# PCMT1 (Protein-L-isoaspartate O-methyltransferase) in Felis catus

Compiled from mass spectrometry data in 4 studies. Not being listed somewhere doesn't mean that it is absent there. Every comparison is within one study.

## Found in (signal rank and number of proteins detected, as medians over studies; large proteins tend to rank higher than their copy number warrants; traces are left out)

- skeletal muscle; rank 140 of 2100 (1 study)
- brain; rank 200 of 1300 (1 study)
- oocytes; rank 970 of 3200 (1 study)
- renal medulla; rank 980 of 2400 (1 study)
- connective tissue; rank 920 of 1800 (1 study)
- renal cortex; rank 1200 of 2600 (1 study)